Title: LBP, Lipopolysaccharide-binding protein in Gallus gallus

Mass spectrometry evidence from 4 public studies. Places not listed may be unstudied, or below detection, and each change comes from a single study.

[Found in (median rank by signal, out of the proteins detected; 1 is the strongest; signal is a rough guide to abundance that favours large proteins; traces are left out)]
• liver; rank 2600 of 5300 (1 study)
• bursa of Fabricius (Gallus gallus with Reticuloendotheliosis virus); rank 2700 of 5600 (1 study)

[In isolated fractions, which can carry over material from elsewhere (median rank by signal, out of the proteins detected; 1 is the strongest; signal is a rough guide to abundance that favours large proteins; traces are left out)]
• egg yolk, extracellular vesicles; rank 140 of 490 (1 study)

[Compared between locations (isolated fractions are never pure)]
• Gallus gallus embryo cells | migrasomes (collagen) vs cell body | 2x higher (n=3)
• Gallus gallus embryo cells | migrasomes (trypsin) vs cell body | 2.1x higher (n=2)